# Phosphodiesterase 4D interacting protein (PDE4DIP) in Sus scrofa

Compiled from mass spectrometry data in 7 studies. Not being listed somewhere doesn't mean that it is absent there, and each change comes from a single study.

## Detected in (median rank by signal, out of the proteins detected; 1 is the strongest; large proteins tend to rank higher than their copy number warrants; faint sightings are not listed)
  granulosa cells: rank 650 of 4300 (1 study)
  ileum: rank 1400 of 3300 (1 study)
  proximal colon: rank 2100 of 3500 (1 study)
  pancreas: rank 2800 of 6500 (2 studies, 2700 to 2900)
  longissimus dorsi muscle: rank 3000 of 5100 (1 study)
  pituitary gland: rank 3800 of 6400 (1 study)
  pancreatic ductal organoids: rank 5700 of 8300 (1 study)

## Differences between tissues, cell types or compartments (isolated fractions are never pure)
  jejunum vs proximal colon [gastrointestinal mucus of adult pig]: 1.3x higher (n=3)